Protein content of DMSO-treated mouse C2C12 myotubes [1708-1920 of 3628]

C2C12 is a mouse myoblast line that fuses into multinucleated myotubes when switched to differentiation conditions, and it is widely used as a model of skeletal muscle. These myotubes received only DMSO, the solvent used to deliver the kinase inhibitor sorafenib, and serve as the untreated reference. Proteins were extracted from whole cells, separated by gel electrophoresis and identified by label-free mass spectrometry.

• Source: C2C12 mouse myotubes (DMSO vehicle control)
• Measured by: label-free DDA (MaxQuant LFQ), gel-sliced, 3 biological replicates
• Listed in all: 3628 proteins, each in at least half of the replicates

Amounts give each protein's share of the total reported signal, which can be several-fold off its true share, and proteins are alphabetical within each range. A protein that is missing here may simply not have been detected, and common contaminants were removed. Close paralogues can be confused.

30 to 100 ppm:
Symbol	Description
Abcf1	ATP-binding cassette sub-family F member 1
Abhd10	Palmitoyl-protein thioesterase ABHD10, mitochondrial
Acbd6	Acyl-CoA-binding domain-containing protein 6
Adcy4/Adcy2	Adenylate cyclase type 4
Adh5	Alcohol dehydrogenase class-3
Agps	Alkyldihydroxyacetonephosphate synthase, peroxisomal
Ahsa2	Activator of 90 kDa heat shock protein ATPase homolog 2
Alad	Delta-aminolevulinic acid dehydratase
Ankfy1	Rabankyrin-5
Ap1b1	AP-1 complex subunit beta-1
Ap2m1	AP-2 complex subunit mu
Ap3b1	AP-3 complex subunit beta-1
Apeh	Acylamino-acid-releasing enzyme
Aqp5	Aquaporin-5
Asl	Argininosuccinate lyase
Atad1	Outer mitochondrial transmembrane helix translocase
Atp6v1f	V-type proton ATPase subunit F
Atpaf2	ATP synthase mitochondrial F1 complex assembly factor 2
Bag6	Large proline-rich protein BAG6
Baiap2l1	BAR/IMD domain-containing adapter protein 2-like 1
Bet1l	BET1-like protein
Bphl	Serine hydrolase BPHL
Bsg	Basigin
Cast	Calpastatin
Ccnd3	G1/S-specific cyclin-D3
Cd44	CD44 antigen
Cdh2	Cadherin-2
Cds2	Phosphatidate cytidylyltransferase 2
Clptm1	Putative lipid scramblase CLPTM1
Cnot8	CCR4-NOT transcription complex subunit 8
Coro1b	Coronin-1B
Cspg4	Chondroitin sulfate proteoglycan 4
Ctnnb1	Catenin beta-1
Ctps1	CTP synthase 1
Ctr9	RNA polymerase-associated protein CTR9 homolog
Cul7	Cullin-7
Cyfip1/Cyfip2	Cytoplasmic FMR1-interacting protein 1
Cyp51a1	Lanosterol 14-alpha demethylase
Dcps	m7GpppX diphosphatase
Dctn4	Dynactin subunit 4
Ddrgk1	DDRGK domain-containing protein 1
Ddx17	Probable ATP-dependent RNA helicase DDX17
Ddx19a	ATP-dependent RNA helicase DDX19A
Ddx56	Probable ATP-dependent RNA helicase DDX56
Dguok	Deoxyguanosine kinase, mitochondrial
Dhrs4	Dehydrogenase/reductase SDR family member 4
Dnajc10	DnaJ homolog subfamily C member 10
Dnajc3	DnaJ homolog subfamily C member 3
Dph6	Diphthine--ammonia ligase
Drg2	Developmentally-regulated GTP-binding protein 2
Dtymk	Thymidylate kinase
Dync1i2	Cytoplasmic dynein 1 intermediate chain 2
Eif2a	Eukaryotic translation initiation factor 2A
Eif2b5	Translation initiation factor eIF2B subunit epsilon
Eif5b	Eukaryotic translation initiation factor 5B
Ephb3/Ephb1	Ephrin type-B receptor 3
Erc1	ELKS/Rab6-interacting/CAST family member 1
F11r	Junctional adhesion molecule A
Fads3	Fatty acid desaturase 3
Faf2	FAS-associated factor 2
Fam98a	Protein FAM98A
Fdx2	Ferredoxin-2, mitochondrial
Fkbp3	Peptidyl-prolyl cis-trans isomerase FKBP3
Flii	Protein flightless-1 homolog
Fn3krp	Ketosamine-3-kinase
Fuom	Fucose mutarotase
Fyn	Tyrosine-protein kinase Fyn
Galns	N-acetylgalactosamine-6-sulfatase
Gar1	H/ACA ribonucleoprotein complex subunit 1
Gba1	Lysosomal acid glucosylceramidase
Gcc2	GRIP and coiled-coil domain-containing protein 2
Gclm	Glutamate--cysteine ligase regulatory subunit
Get1	Guided entry of tail-anchored proteins factor 1
Gpc1	Glypican-1
Gpt2	Alanine aminotransferase 2
Hdac2	Histone deacetylase 2
Hddc2	5'-deoxynucleotidase HDDC2
Hebp2	Heme-binding protein 2
Hexb	Beta-hexosaminidase subunit beta
Hip1	Huntingtin-interacting protein 1
Hk2	Hexokinase-2
Hm13	Signal peptide peptidase
Hnrnpab	Heterogeneous nuclear ribonucleoprotein A/B
Hp1bp3	Heterochromatin protein 1-binding protein 3
Hs2st1	Heparan sulfate 2-O-sulfotransferase 1
Hspg2	Basement membrane-specific heparan sulfate proteoglycan core protein
Huwe1	E3 ubiquitin-protein ligase HUWE1
Iah1	Isoamyl acetate-hydrolyzing esterase 1 homolog
Iars2	Isoleucine--tRNA ligase, mitochondrial
Iba57	Iron-sulfur cluster assembly factor IBA57, mitochondrial
Ide	Insulin-degrading enzyme
Il19	Interleukin-19
Inf2	Inverted formin-2
Itgb3	Integrin beta-3
Itm2c	Integral membrane protein 2C
Josd2	Josephin-2
Kank2	KN motif and ankyrin repeat domain-containing protein 2
Klc1	Kinesin light chain 1
Kpna4	Importin subunit alpha-3
Kpna6	Importin subunit alpha-7
Ktn1	Kinectin
Lamtor4	Ragulator complex protein LAMTOR4
Lrpprc	Leucine-rich PPR motif-containing protein, mitochondrial
Mad2l1	Mitotic spindle assembly checkpoint protein MAD2A
Map2k4	Dual specificity mitogen-activated protein kinase kinase 4
Map7d1	MAP7 domain-containing protein 1
Matr3	Matrin-3
Mavs	Mitochondrial antiviral-signaling protein
Me2	NAD-dependent malic enzyme, mitochondrial
Mettl1	tRNA (guanine-N(7)-)-methyltransferase
Mettl26	Methyltransferase-like 26
Mgll	Monoglyceride lipase
Micu1	Calcium uptake protein 1, mitochondrial
Mmab	Corrinoid adenosyltransferase MMAB
Mpi	Mannose-6-phosphate isomerase
Mprip	Myosin phosphatase Rho-interacting protein
Mrfap1	MORF4 family-associated protein 1
Mrpl10	Large ribosomal subunit protein uL10m
Mrps22	Small ribosomal subunit protein mS22
Msra	Mitochondrial peptide methionine sulfoxide reductase
Mthfd1l	Monofunctional C1-tetrahydrofolate synthase, mitochondrial
Mylk	Myosin light chain kinase, smooth muscle
Mzt2	Mitotic-spindle organizing protein 2
Napg	Gamma-soluble NSF attachment protein
Nme4	Nucleoside diphosphate kinase, mitochondrial
Nono	Non-POU domain-containing octamer-binding protein
Npc1	NPC intracellular cholesterol transporter 1
Npepl1	Probable aminopeptidase NPEPL1
Nr2c2ap	Nuclear receptor 2C2-associated protein
Nrap	Nebulin-related-anchoring protein
Nsf	Vesicle-fusing ATPase
Nucb1	Nucleobindin-1
Nudc	Nuclear migration protein nudC
Nudt16	U8 snoRNA-decapping enzyme
Nup93	Nuclear pore complex protein Nup93
Opa1	Dynamin-like GTPase OPA1, mitochondrial
Osbp	Oxysterol-binding protein 1
Osbpl9	Oxysterol-binding protein-related protein 9
Parvb	Beta-parvin
Pdhx	Pyruvate dehydrogenase protein X component, mitochondrial
Pdxdc1	Pyridoxal-dependent decarboxylase domain-containing protein 1
Pecr	Peroxisomal trans-2-enoyl-CoA reductase
Peds1	Plasmanylethanolamine desaturase 1
Pepd	Xaa-Pro dipeptidase
Pigs	GPI-anchor transamidase component PIGS
Pisd	Phosphatidylserine decarboxylase proenzyme, mitochondrial
Plod3	Multifunctional procollagen lysine hydroxylase and glycosyltransferase LH3
Plxnb2	Plexin-B2
Pmvk	Phosphomevalonate kinase
Pofut2	GDP-fucose protein O-fucosyltransferase 2
Polr1h	DNA-directed RNA polymerase I subunit RPA12
Polr2a	DNA-directed RNA polymerase II subunit RPB1
Ppfibp1	Liprin-beta-1
Preb	Guanine nucleotide-exchange factor SEC12
Prpf8	Pre-mRNA-processing-splicing factor 8
Psip1	PC4 and SFRS1-interacting protein
Ptrh1	Probable peptidyl-tRNA hydrolase
Pygb	Glycogen phosphorylase, brain form
Q5EBG8	Uncharacterized protein C1orf50 homolog
Qki	KH domain-containing RNA-binding protein QKI
Rab12	Ras-related protein Rab-12
Rab23	Ras-related protein Rab-23
Rab8b	Ras-related protein Rab-8B
Rap1gds1	Rap1 GTPase-GDP dissociation stimulator 1
Rcn2	Reticulocalbin-2
Rnf185	E3 ubiquitin-protein ligase RNF185
Rpia	Ribose-5-phosphate isomerase
Ruvbl1	RuvB-like 1
Samhd1	Deoxynucleoside triphosphate triphosphohydrolase SAMHD1
Sec23b	Protein transport protein Sec23B
Sgca	Alpha-sarcoglycan
Slc44a1	Choline transporter-like protein 1
Smug1	Single-strand selective monofunctional uracil DNA glycosylase
Smyd1	Histone-lysine N-methyltransferase Smyd1
Snap29	Synaptosomal-associated protein 29
Snrnp70	U1 small nuclear ribonucleoprotein 70 kDa
Snrpf	Small nuclear ribonucleoprotein F
Snx1	Sorting nexin-1
Snx24	Sorting nexin-24
Snx7	Sorting nexin-7
Sra1	Steroid receptor RNA activator 1
Srp54	Signal recognition particle subunit SRP54
Srsf10	Serine/arginine-rich splicing factor 10
Stx12	Syntaxin-12
Tbce	Tubulin-specific chaperone E
Tex30/Banf1	Testis-expressed protein 30
Thrap3	Thyroid hormone receptor-associated protein 3
Tigar	Fructose-2,6-bisphosphatase TIGAR
Tmx2	Thioredoxin-related transmembrane protein 2
Tnks1bp1	182 kDa tankyrase-1-binding protein
Tom1	Target of Myb1 membrane trafficking protein
Tom1l2	TOM1-like protein 2
Tor3a	Torsin-3A
Trap1	Heat shock protein 75 kDa, mitochondrial
Trappc4	Trafficking protein particle complex subunit 4
Ttc9	Tetratricopeptide repeat protein 9A
Twf2	Twinfilin-2
Uba3	NEDD8-activating enzyme E1 catalytic subunit
Ubap2l	Ubiquitin-associated protein 2-like
Ubl3	Ubiquitin-like protein 3
Uggt1	UDP-glucose:glycoprotein glucosyltransferase 1
Unc119b	Protein unc-119 homolog B
Uxt	Protein UXT
Vamp7	Vesicle-associated membrane protein 7
Vps26a	Vacuolar protein sorting-associated protein 26A
Wdfy3	WD repeat and FYVE domain-containing protein 3
Wdr82	WD repeat-containing protein 82
Xirp1	Xin actin-binding repeat-containing protein 1
Xxylt1	Xyloside xylosyltransferase 1
Yrdc	Threonylcarbamoyl-AMP synthase
Zc3h15	Zinc finger CCCH domain-containing protein 15
Zcchc24	Zinc finger CCHC domain-containing protein 24
Znf775	Zinc finger protein 775